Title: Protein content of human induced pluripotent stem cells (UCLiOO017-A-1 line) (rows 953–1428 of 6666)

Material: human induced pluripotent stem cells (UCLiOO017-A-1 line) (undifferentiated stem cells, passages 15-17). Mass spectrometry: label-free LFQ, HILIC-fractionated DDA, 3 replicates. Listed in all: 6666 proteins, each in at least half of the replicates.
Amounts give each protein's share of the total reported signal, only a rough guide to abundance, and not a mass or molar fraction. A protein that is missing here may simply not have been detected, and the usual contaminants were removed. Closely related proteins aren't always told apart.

Gene name,Description,Amount (ppm)
UBE2V1,Ubiquitin-conjugating enzyme E2 variant 1,220
OGDH,2-oxoglutarate dehydrogenase complex component E1,220
PPP5C,Serine/threonine-protein phosphatase 5,220
KPNA4,Importin subunit alpha-3,220
RANBP1,Ran-specific GTPase-activating protein,220
TXNDC17,Thioredoxin domain-containing protein 17,220
OGA,Protein O-GlcNAcase,220
SCFD1,Sec1 family domain-containing protein 1,220
CENPF,Centromere protein F,220
PRPS1,Ribose-phosphate pyrophosphokinase 1,220
PALS2,Protein PALS2,220
SEC16A,Protein transport protein Sec16A,220
RAD21,Double-strand-break repair protein rad21 homolog,220
JPT2,Jupiter microtubule associated homolog 2,220
UBA6,Ubiquitin-like modifier-activating enzyme 6,220
RPL10,Large ribosomal subunit protein uL16,220
NOP14,Nucleolar protein 14,220
NUP107,Nuclear pore complex protein Nup107,220
PLEKHA5,Pleckstrin homology domain-containing family A member 5,220
FH,"Fumarate hydratase, mitochondrial",220
COPZ1,Coatomer subunit zeta-1,220
GNL2,Nucleolar GTP-binding protein 2,220
EIF5,Eukaryotic translation initiation factor 5,210
PPT1,Palmitoyl-protein thioesterase 1,210
BUB1B,Mitotic checkpoint serine/threonine-protein kinase BUB1 beta,210
SMARCE1,SWI/SNF-related matrix-associated actin-dependent regulator of chromatin subfamily E member 1,210
ACOT7,Cytosolic acyl coenzyme A thioester hydrolase,210
HSD17B10,3-hydroxyacyl-CoA dehydrogenase type-2,210
TSR1,Pre-rRNA-processing protein TSR1 homolog,210
RPL35,Large ribosomal subunit protein uL29,210
DPY30,Protein dpy-30 homolog,210
SIN3A,Paired amphipathic helix protein Sin3a,210
GRHPR,Glyoxylate reductase/hydroxypyruvate reductase,210
LIMA1,LIM domain and actin-binding protein 1,210
FTH1,Ferritin heavy chain,210
SEC23B,Protein transport protein Sec23B,210
CIAPIN1,Anamorsin,210
POLDIP3,Polymerase delta-interacting protein 3,210
NDUFS3,"NADH dehydrogenase [ubiquinone] iron-sulfur protein 3, mitochondrial",210
SRM,Spermidine synthase,210
SFN,14-3-3 protein sigma,210
FKBP1A,Peptidyl-prolyl cis-trans isomerase FKBP1A,210
MPHOSPH10,U3 small nucleolar ribonucleoprotein protein MPP10,210
NAPA,Alpha-soluble NSF attachment protein,210
TARDBP,TAR DNA-binding protein 43,210
DNAJA2,DnaJ homolog subfamily A member 2,210
MYG1,MYG1 exonuclease,210
LAMB1,Laminin subunit beta-1,210
SHPK,Sedoheptulokinase,210
STRBP,Spermatid perinuclear RNA-binding protein,210
ARFGEF1,Brefeldin A-inhibited guanine nucleotide-exchange protein 1,210
YWHAH,14-3-3 protein eta,210
EIF1,Eukaryotic translation initiation factor 1,210
AHCTF1,Protein ELYS,210
DDX24,ATP-dependent RNA helicase DDX24,210
PAPOLA,Poly(A) polymerase alpha,210
SCRIB,Protein scribble homolog,200
NUP160,Nuclear pore complex protein Nup160,200
NCLN,BOS complex subunit NCLN,200
CFDP1,Craniofacial development protein 1,200
TACC3,Transforming acidic coiled-coil-containing protein 3,200
SEC31A,Protein transport protein Sec31A,200
PHF3,PHD finger protein 3,200
GTPBP4,GTP-binding protein 4,200
MOGS,Mannosyl-oligosaccharide glucosidase,200
ARHGEF2,Rho guanine nucleotide exchange factor 2,200
DST,Dystonin,200
GRWD1,Glutamate-rich WD repeat-containing protein 1,200
FABP5,Fatty acid-binding protein 5,200
LETM1,Mitochondrial proton/calcium exchanger protein,200
CTPS2,CTP synthase 2,200
LSM8,U6 snRNA-associated Sm-like protein LSm8,200
RAD50,DNA repair protein RAD50,200
PSMB6,Proteasome subunit beta type-6,200
RPL19,Large ribosomal subunit protein eL19,200
COX4I1,"Cytochrome c oxidase subunit 4 isoform 1, mitochondrial",200
UMPS,Uridine 5'-monophosphate synthase,200
SDHA,"Succinate dehydrogenase [ubiquinone] flavoprotein subunit, mitochondrial",200
PRPF6,Pre-mRNA-processing factor 6,200
RAB3GAP2,Rab3 GTPase-activating protein non-catalytic subunit,200
ACTR1A,Alpha-centractin,200
PDS5A,Sister chromatid cohesion protein PDS5 homolog A,200
CDV3,Protein CDV3 homolog,200
COPG2,Coatomer subunit gamma-2,200
UNG,Uracil-DNA glycosylase,200
CHMP4B,Charged multivesicular body protein 4b,200
ERBB2,Receptor tyrosine-protein kinase erbB-2,200
ERP44,Endoplasmic reticulum resident protein 44,200
ST13/ST13P5,Hsc70-interacting protein,200
PDAP1,28 kDa heat- and acid-stable phosphoprotein,200
PCM1,Pericentriolar material 1 protein,200
ATF7IP,Activating transcription factor 7-interacting protein 1,200
HK2,Hexokinase-2,200
FIP1L1,Pre-mRNA 3'-end-processing factor FIP1,200
QKI,KH domain-containing RNA-binding protein QKI,200
PHC1,Polyhomeotic-like protein 1,200
BZW2,eIF5-mimic protein 1,200
SUMO1,Small ubiquitin-related modifier 1,200
ACP1,Low molecular weight phosphotyrosine protein phosphatase,200
LIG1,DNA ligase 1,190
ATP1B3,Sodium/potassium-transporting ATPase subunit beta-3,190
GTF3C1,General transcription factor 3C polypeptide 1,190
AP3D1,AP-3 complex subunit delta-1,190
RBM27,RNA-binding protein 27,190
BRD4,Bromodomain-containing protein 4,190
EHMT1,Histone-lysine N-methyltransferase EHMT1,190
SEC24D,Protein transport protein Sec24D,190
ATP6V1B2,"V-type proton ATPase subunit B, brain isoform",190
ELP1,Elongator complex protein 1,190
ARPC5L,Actin-related protein 2/3 complex subunit 5-like protein,190
ARF4,ADP-ribosylation factor 4,190
HINT1,Adenosine 5'-monophosphoramidase HINT1,190
PTPN11,Tyrosine-protein phosphatase non-receptor type 11,190
ERLIN2,Erlin-2,190
TRMT1L,tRNA (guanine(27)-N(2))-dimethyltransferase,190
PLAA,Phospholipase A-2-activating protein,190
EEA1,Early endosome antigen 1,190
GTPBP1,GTP-binding protein 1,190
RAB6A,Ras-related protein Rab-6A,190
IGF2R,Cation-independent mannose-6-phosphate receptor,190
PPP1R8,Nuclear inhibitor of protein phosphatase 1,190
ZNF281,Zinc finger protein 281,190
NCAPH,Condensin complex subunit 2,190
PLK1,Serine/threonine-protein kinase PLK1,190
TIMM44,Mitochondrial import inner membrane translocase subunit TIM44,190
IPO4,Importin-4,190
CCNB1,G2/mitotic-specific cyclin-B1,190
ANXA11,Annexin A11,190
SLC2A3/SLC2A14,"Solute carrier family 2, facilitated glucose transporter member 3",190
NOC2L,Nucleolar complex protein 2 homolog,190
CARM1,Histone-arginine methyltransferase CARM1,190
AP3B1,AP-3 complex subunit beta-1,190
DNTTIP2,Deoxynucleotidyltransferase terminal-interacting protein 2,190
NIFK,MKI67 FHA domain-interacting nucleolar phosphoprotein,190
DAZAP1,DAZ-associated protein 1,190
PSMC6,26S proteasome regulatory subunit 10B,190
CUL3,Cullin-3,190
HEATR1,HEAT repeat-containing protein 1,190
HBS1L,HBS1-like protein,190
PAK2,Serine/threonine-protein kinase PAK 2,190
POLR1G,DNA-directed RNA polymerase I subunit RPA34,190
MTA2,Metastasis-associated protein MTA2,190
SORD,Sorbitol dehydrogenase,180
DHCR24,Delta(24)-sterol reductase,180
MIA3,Transport and Golgi organization protein 1 homolog,180
PRRC2B,Protein PRRC2B,180
PTPA,Serine/threonine-protein phosphatase 2A activator,180
PQBP1,Polyglutamine-binding protein 1,180
ZC3H18,Zinc finger CCCH domain-containing protein 18,180
FAU,Ubiquitin-like FUBI-ribosomal protein eS30 fusion protein,180
RPL18A,Large ribosomal subunit protein eL20,180
APP,Amyloid-beta precursor protein,180
YWHAB,14-3-3 protein beta/alpha,180
ZC3H4,Zinc finger CCCH domain-containing protein 4,180
FKBP5,Peptidyl-prolyl cis-trans isomerase FKBP5,180
SNRPD2,Small nuclear ribonucleoprotein Sm D2,180
MAGED2,Melanoma-associated antigen D2,180
EEF1B2,Elongation factor 1-beta,180
RBM12,RNA-binding protein 12,180
RNPEP,Aminopeptidase B,180
SAR1A,Small COPII coat GTPase SAR1A,180
PYGB,"Glycogen phosphorylase, brain form",180
SCD,Stearoyl-CoA desaturase,180
NOL6,Nucleolar protein 6,180
PES1,Pescadillo homolog,180
PDS5B,Sister chromatid cohesion protein PDS5 homolog B,180
PTPN12,Tyrosine-protein phosphatase non-receptor type 12,180
SUCLA2,"Succinate--CoA ligase [ADP-forming] subunit beta, mitochondrial",180
MRPL3,Large ribosomal subunit protein uL3m,180
ARPC2,Actin-related protein 2/3 complex subunit 2,180
MCMBP,Mini-chromosome maintenance complex-binding protein,180
CENPV,Centromere protein V,180
RBM28,RNA-binding protein 28,180
ANOS1,Anosmin-1,180
RALY,RNA-binding protein Raly,180
RTN3,Reticulon-3,180
ATP5F1C,"ATP synthase F(1) complex subunit gamma, mitochondrial",180
RBM3,RNA-binding protein 3,180
SH3BGRL,Adapter SH3BGRL,180
GNAS,Guanine nucleotide-binding protein G(s) subunit alpha isoforms XLas,180
SLIRP,"SRA stem-loop-interacting RNA-binding protein, mitochondrial",180
RPS10,,180
AFG3L2,Mitochondrial inner membrane m-AAA protease component AFG3L2,180
PRPF4,U4/U6 small nuclear ribonucleoprotein Prp4,180
ZNF532,Zinc finger protein 532,180
RDX,Radixin,180
DNAJC2,DnaJ homolog subfamily C member 2,180
RPF2,Ribosome production factor 2 homolog,180
DAG1,Dystroglycan 1,180
TMEM43,Transmembrane protein 43,180
DDX10,Probable ATP-dependent RNA helicase DDX10,180
TMED9,Transmembrane emp24 domain-containing protein 9,180
UTP15,U3 small nucleolar RNA-associated protein 15 homolog,180
NUP54,Nucleoporin p54,180
PSMD4,26S proteasome non-ATPase regulatory subunit 4,170
PIK3C2A,Phosphatidylinositol 4-phosphate 3-kinase C2 domain-containing subunit alpha,170
MTDH,Protein LYRIC,170
DDX27,Probable ATP-dependent RNA helicase DDX27,170
MRE11,Double-strand break repair protein MRE11,170
GOLM1,Golgi membrane protein 1,170
CEP170,Centrosomal protein of 170 kDa,170
TIMM50,Mitochondrial import inner membrane translocase subunit TIM50,170
CHD7,Chromodomain-helicase-DNA-binding protein 7,170
MAP4K4,Mitogen-activated protein kinase kinase kinase kinase 4,170
SDAD1,Protein SDA1 homolog,170
STAT3,Signal transducer and activator of transcription 3,170
DDX54,ATP-dependent RNA helicase DDX54,170
RAB8A,Ras-related protein Rab-8A,170
SMARCD2,SWI/SNF-related matrix-associated actin-dependent regulator of chromatin subfamily D member 2,170
RAB2A,Ras-related protein Rab-2A,170
BMS1,Ribosome biogenesis protein BMS1 homolog,170
CPSF1,Cleavage and polyadenylation specificity factor subunit 1,170
CLPB,Mitochondrial disaggregase,170
SNX2,Sorting nexin-2,170
PRPF3,U4/U6 small nuclear ribonucleoprotein Prp3,170
RPS6KA1,Ribosomal protein S6 kinase alpha-1,170
LAS1L,Ribosomal biogenesis protein LAS1L,170
DLGAP5,Disks large-associated protein 5,170
TUBB4A,Tubulin beta-4A chain,170
ANLN,Anillin,170
AGRN,Agrin,170
NAT10,RNA cytidine acetyltransferase,170
MAP2K2,Dual specificity mitogen-activated protein kinase kinase 2,170
LLGL1,Lethal(2) giant larvae protein homolog 1,170
IST1,IST1 homolog,170
NDUFS2,"NADH dehydrogenase [ubiquinone] iron-sulfur protein 2, mitochondrial",170
AP2A1,AP-2 complex subunit alpha-1,170
RBM10,RNA-binding protein 10,170
COPS2,COP9 signalosome complex subunit 2,170
PALM2AKAP2,PALM2-AKAP2 fusion protein,170
KIF5C,Kinesin heavy chain isoform 5C,170
XPO5,Exportin-5,170
CLASP2,Cytoplasmic linker associated protein 2,170
RPA2,Replication protein A 32 kDa subunit,170
RRP12,RRP12-like protein,170
VRK1,Serine/threonine-protein kinase VRK1,170
MANF,Mesencephalic astrocyte-derived neurotrophic factor,170
PCDH1,Protocadherin-1,170
TMX1,Thioredoxin-related transmembrane protein 1,170
POLD1,DNA polymerase delta catalytic subunit,170
ZMYND8,MYND-type zinc finger-containing chromatin reader ZMYND8,170
GET3,ATPase GET3,170
MYO1E,Unconventional myosin-Ie,170
ENO2,Gamma-enolase,170
HPRT1,Hypoxanthine-guanine phosphoribosyltransferase,170
SRSF11,Serine/arginine-rich splicing factor 11,170
ZMYM2,Zinc finger MYM-type protein 2,170
CTSD,Cathepsin D,170
NUP210,Nuclear pore membrane glycoprotein 210,170
CRYZ,Quinone oxidoreductase,170
EP300,Histone acetyltransferase p300,170
COPS6,COP9 signalosome complex subunit 6,170
TNPO3,Transportin-3,170
SLK,STE20-like serine/threonine-protein kinase,170
EIF1AX/EIF1AY,"Eukaryotic translation initiation factor 1A, X-chromosomal",170
EIF4E,Eukaryotic translation initiation factor 4E,170
RTF1,RNA polymerase-associated protein RTF1 homolog,170
LSM2,U6 snRNA-associated Sm-like protein LSm2,170
UBE2G1,Ubiquitin-conjugating enzyme E2 G1,170
TBRG4,FAST kinase domain-containing protein 4,170
DLD,"Dihydrolipoyl dehydrogenase, mitochondrial",170
PTPN23,Tyrosine-protein phosphatase non-receptor type 23,170
VSNL1,Visinin-like protein 1,170
PUM1,Pumilio homolog 1,170
ADI1,Acireductone dioxygenase,170
MTCH2,Mitochondrial carrier homolog 2,160
RAD23B,UV excision repair protein RAD23 homolog B,160
CLASP1,CLIP-associating protein 1,160
APRT,Adenine phosphoribosyltransferase,160
METTL13,eEF1A lysine and N-terminal methyltransferase,160
MAN2A1,Alpha-mannosidase 2,160
CTNNBL1,Beta-catenin-like protein 1,160
CIRBP,Cold-inducible RNA-binding protein,160
G6PD,Glucose-6-phosphate 1-dehydrogenase,160
POGZ,Pogo transposable element with ZNF domain,160
HECTD1,E3 ubiquitin-protein ligase HECTD1,160
SEC24C,Protein transport protein Sec24C,160
SRP68,Signal recognition particle subunit SRP68,160
RPS26/RPS26P11,Small ribosomal subunit protein eS26,160
DNAJC7,DnaJ homolog subfamily C member 7,160
WASHC2C,WASH complex subunit 2C,160
RNF20,E3 ubiquitin-protein ligase BRE1A,160
SNRPB2,U2 small nuclear ribonucleoprotein B'',160
MYO1C,Unconventional myosin-Ic,160
YTHDF3,YTH domain-containing family protein 3,160
LBR,Delta(14)-sterol reductase LBR,160
THOP1,Thimet oligopeptidase,160
AHNAK,Neuroblast differentiation-associated protein AHNAK,160
POLR1A,DNA-directed RNA polymerase I subunit RPA1,160
PSMB3,Proteasome subunit beta type-3,160
SYMPK,Symplekin,160
ITSN1,Intersectin-1,160
CHERP,Calcium homeostasis endoplasmic reticulum protein,160
GALNT2,Polypeptide N-acetylgalactosaminyltransferase 2,160
MAGI1,"Membrane-associated guanylate kinase, WW and PDZ domain-containing protein 1",160
RBM8A,RNA-binding protein 8A,160
EIF3J,Eukaryotic translation initiation factor 3 subunit J,160
PGM1,Phosphoglucomutase-1,160
LRPAP1,Alpha-2-macroglobulin receptor-associated protein,160
TTC1,Tetratricopeptide repeat protein 1,160
RCC1,Regulator of chromosome condensation,160
DIS3,Exosome complex exonuclease RRP44,160
BOD1L1,Biorientation of chromosomes in cell division protein 1-like 1,160
TXNL1,Thioredoxin-like protein 1,160
PMPCA,Mitochondrial-processing peptidase subunit alpha,160
NUP35,Nucleoporin NUP35,160
DDX47,Probable ATP-dependent RNA helicase DDX47,160
ESRP1,Epithelial splicing regulatory protein 1,160
OSBPL8,Oxysterol-binding protein-related protein 8,160
KIF2A,Kinesin-like protein KIF2A,160
NUDT5,ADP-sugar pyrophosphatase,160
CS,"Citrate synthase, mitochondrial",160
ENSA,Alpha-endosulfine,160
SNX12,Sorting nexin-12,160
RFC1,Replication factor C subunit 1,160
DBI,Acyl-CoA-binding protein,160
SWAP70,Switch-associated protein 70,160
RSF1,Remodeling and spacing factor 1,160
YKT6,Synaptobrevin homolog YKT6,160
GPS1,COP9 signalosome complex subunit 1,160
CZIB,CXXC motif containing zinc binding protein,160
DYNC1LI2,Cytoplasmic dynein 1 light intermediate chain 2,160
PPIB,Peptidyl-prolyl cis-trans isomerase B,160
AP2B1,AP-2 complex subunit beta,160
ARFGAP1,ADP-ribosylation factor GTPase-activating protein 1,160
ALDH9A1,4-trimethylaminobutyraldehyde dehydrogenase,160
PUS1,Pseudouridylate synthase 1 homolog,160
ENOPH1,Enolase-phosphatase E1,160
FARSA,Phenylalanine--tRNA ligase alpha subunit,160
HSPA2,Heat shock-related 70 kDa protein 2,160
SMAP,Small acidic protein,160
METTL15,12S rRNA N(4)-cytidine methyltransferase METTL15,150
ESD,S-formylglutathione hydrolase,150
LIN7C,Protein lin-7 homolog C,150
POLR1C,DNA-directed RNA polymerases I and III subunit RPAC1,150
SART3,"Spliceosome associated factor 3, U4/U6 recycling protein",150
TRMT10C,tRNA methyltransferase 10 homolog C,150
PSMD5,26S proteasome non-ATPase regulatory subunit 5,150
ELOB,Elongin-B,150
WAPL,Wings apart-like protein homolog,150
RFC4,Replication factor C subunit 4,150
CBX1,Chromobox protein homolog 1,150
DNMT3A,DNA (cytosine-5)-methyltransferase 3A,150
LSM12,Protein LSM12,150
FLOT2,Flotillin-2,150
MYL12A/MYL12B,Myosin regulatory light chain 12A,150
SMARCD1,SWI/SNF-related matrix-associated actin-dependent regulator of chromatin subfamily D member 1,150
SAFB2,Scaffold attachment factor B2,150
KLC1,Kinesin light chain 1,150
ERH,Enhancer of rudimentary homolog,150
TBL1XR1,F-box-like/WD repeat-containing protein TBL1XR1,150
ADD3,Gamma-adducin,150
BCAR1,Breast cancer anti-estrogen resistance protein 1,150
ALMS1,Centrosome-associated protein ALMS1,150
UBE2C,Ubiquitin-conjugating enzyme E2 C,150
SMARCB1,SWI/SNF-related matrix-associated actin-dependent regulator of chromatin subfamily B member 1,150
RECQL,ATP-dependent DNA helicase Q1,150
ANAPC1,Anaphase-promoting complex subunit 1,150
ACTC1,"Actin, alpha cardiac muscle 1",150
NUP62,Nuclear pore glycoprotein p62,150
CARMIL1,F-actin-uncapping protein LRRC16A,150
NDUFA10,"NADH dehydrogenase [ubiquinone] 1 alpha subcomplex subunit 10, mitochondrial",150
KIF22,Kinesin-like protein KIF22,150
ASMTL,Probable bifunctional dTTP/UTP pyrophosphatase/methyltransferase protein,150
SKIC8,Superkiller complex protein 8,150
MESD,LRP chaperone MESD,150
MAPRE1,Microtubule-associated protein RP/EB family member 1,150
ALDH2,"Aldehyde dehydrogenase, mitochondrial",150
CBL,E3 ubiquitin-protein ligase CBL,150
PEG10,Retrotransposon-derived protein PEG10,150
LMAN2,Vesicular integral-membrane protein VIP36,150
RBM6,RNA-binding protein 6,150
EDC4,Enhancer of mRNA-decapping protein 4,150
ZPR1,Zinc finger protein ZPR1,150
PSME1,Proteasome activator complex subunit 1,150
SRI,Sorcin,150
NID1,Nidogen-1,150
PARD3,Partitioning defective 3 homolog,150
LRRC40,Leucine-rich repeat-containing protein 40,150
IK,Protein Red,150
GLO1,Lactoylglutathione lyase,150
PDLIM7,PDZ and LIM domain protein 7,150
FGF2,Fibroblast growth factor 2,150
ATP5PB,"ATP synthase peripheral stalk subunit b, mitochondrial",150
SCAMP3,Secretory carrier-associated membrane protein 3,150
HADHB,"Trifunctional enzyme subunit beta, mitochondrial",150
CCDC124,Coiled-coil domain-containing protein 124,150
ARHGAP35,Rho GTPase-activating protein 35,150
PTPRF,Receptor-type tyrosine-protein phosphatase F,150
GINS4,DNA replication complex GINS protein SLD5,150
OXSR1,Serine/threonine-protein kinase OSR1,150
THOC1,THO complex subunit 1,150
EPB41,Protein 4.1,150
HAT1,Histone acetyltransferase type B catalytic subunit,150
ARMC6,Armadillo repeat-containing protein 6,150
FLII,Protein flightless-1 homolog,150
CUL4A,Cullin-4A,150
AKR1A1,Aldo-keto reductase family 1 member A1,150
CSTF2T,Cleavage stimulation factor subunit 2 tau variant,150
RPAP3,RNA polymerase II-associated protein 3,150
PRIM1,DNA primase small subunit,150
IARS2,"Isoleucine--tRNA ligase, mitochondrial",150
EIF2AK2,"Interferon-induced, double-stranded RNA-activated protein kinase",150
PSMD8,26S proteasome non-ATPase regulatory subunit 8,150
DDX56,Probable ATP-dependent RNA helicase DDX56,150
RAB3GAP1,Rab3 GTPase-activating protein catalytic subunit,150
CNP,"2',3'-cyclic-nucleotide 3'-phosphodiesterase",150
QRICH1,Transcriptional regulator QRICH1,150
AK2,"Adenylate kinase 2, mitochondrial",150
AATF,Protein AATF,150
GTF3C5,General transcription factor 3C polypeptide 5,150
FANCI,Fanconi anemia group I protein,150
ATP6V1A,V-type proton ATPase catalytic subunit A,150
SH3GL1,Endophilin-A2,150
USP19,Ubiquitin carboxyl-terminal hydrolase 19,150
ASCC3,Activating signal cointegrator 1 complex subunit 3,150
CNOT3,CCR4-NOT transcription complex subunit 3,150
ARID2,AT-rich interactive domain-containing protein 2,150
TMED10,Transmembrane emp24 domain-containing protein 10,150
VPS4A,Vacuolar protein sorting-associated protein 4A,140
SNX5,Sorting nexin-5,140
TBCB,Tubulin-folding cofactor B,140
AGO2,Protein argonaute-2,140
L1RE1,LINE-1 retrotransposable element ORF1 protein,140
SLC1A5,Neutral amino acid transporter B(0),140
PNPT1,"Polyribonucleotide nucleotidyltransferase 1, mitochondrial",140
CKMT1A,"Creatine kinase U-type, mitochondrial",140
NIBAN2,Protein Niban 2,140
RPRD1A,Regulation of nuclear pre-mRNA domain-containing protein 1A,140
PTPRZ1,Receptor-type tyrosine-protein phosphatase zeta,140
CNN2,Calponin-2,140
UTP18,U3 small nucleolar RNA-associated protein 18 homolog,140
ARPC1A,Actin related protein 2/3 complex subunit 1A,140
RPS12,Small ribosomal subunit protein eS12,140
ERCC6L,DNA excision repair protein ERCC-6-like,140
TOMM70,Mitochondrial import receptor subunit TOM70,140
MTAP,S-methyl-5'-thioadenosine phosphorylase,140
COPG1,Coatomer subunit gamma-1,140
CPD,Carboxypeptidase D,140
ELOC,Elongin-C,140
DLG3,Disks large homolog 3,140
NSDHL,"Sterol-4-alpha-carboxylate 3-dehydrogenase, decarboxylating",140
SSR4,Translocon-associated protein subunit delta,140
HLA-A,"HLA class I histocompatibility antigen, A alpha chain",140
SDCBP,Syntenin-1,140
NELFA,Negative elongation factor A,140
PELP1,"Proline-, glutamic acid- and leucine-rich protein 1",140
CWC27,Spliceosome-associated protein CWC27 homolog,140
SSR1,Translocon-associated protein subunit alpha,140
TRIM24,Transcription intermediary factor 1-alpha,140
EIF2AK4,eIF-2-alpha kinase GCN2,140
WBP11,WW domain-binding protein 11,140
AGL,Glycogen debranching enzyme,140
NMT1,Glycylpeptide N-tetradecanoyltransferase 1,140
ANXA3,Annexin A3,140
USP28,Ubiquitin carboxyl-terminal hydrolase 28,140
AGK,"Acylglycerol kinase, mitochondrial",140
PGM2,Phosphopentomutase,140
TRIP12,E3 ubiquitin-protein ligase TRIP12,140
SBNO1,Protein strawberry notch homolog 1,140
JUP,Junction plakoglobin,140
WDR36,WD repeat-containing protein 36,140
UBQLN2,Ubiquilin-2,140
UQCRB,Cytochrome b-c1 complex subunit 7,140
TYMS,Thymidylate synthase,140
CTH,Cystathionine gamma-lyase,140
CDK11B,Cyclin-dependent kinase 11B,140
XPO7,Exportin-7,140
HNRNPH2,Heterogeneous nuclear ribonucleoprotein H2,140
PPP2CB,Serine/threonine-protein phosphatase 2A catalytic subunit beta isoform,140
ZC3H11A,Zinc finger CCCH domain-containing protein 11A,140
JARID2,Protein Jumonji,140
GTF2F1,General transcription factor IIF subunit 1,140
SCAF8,SR-related and CTD-associated factor 8,140
SPAG9,C-Jun-amino-terminal kinase-interacting protein 4,140
BLTP3A,Bridge-like lipid transfer protein family member 3A,140